Title: Acetaminophen sulfate

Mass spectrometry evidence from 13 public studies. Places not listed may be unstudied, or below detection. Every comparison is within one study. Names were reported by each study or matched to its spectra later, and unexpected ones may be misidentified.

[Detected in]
• urine (Homo sapiens) [4 studies]
• blood plasma (Homo sapiens) [4 studies]
• tibia (Homo sapiens) [1 study]
• blood serum (Homo sapiens) [1 study]
• liver (Homo sapiens) [1 study]
• jejunum lumen (Homo sapiens) [1 study]
• intestinal lumen (Homo sapiens) [1 study]